**Rattus norvegicus Kdm4a – Lysine-specific demethylase 4A**

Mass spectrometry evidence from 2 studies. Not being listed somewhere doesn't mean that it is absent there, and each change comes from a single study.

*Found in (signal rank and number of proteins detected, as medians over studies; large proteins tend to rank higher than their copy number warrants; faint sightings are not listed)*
  heart primordium: #3100 of 7200 (1 study)
  INS-1E cells: #4800 of 10000 (1 study)
  primitive heart tube: #4800 of 7100 (1 study)

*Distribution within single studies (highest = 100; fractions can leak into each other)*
  fractions of INS-1E cells: nucleus 100, membranes 63, whole 46, cytoplasm 35

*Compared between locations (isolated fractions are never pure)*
  cytoplasm vs total lysate, in Rattus norvegicus INS-1E cells: 1.9x lower (n=3)
  nucleus vs total lysate, in Rattus norvegicus INS-1E cells: 2.1x higher (n=3)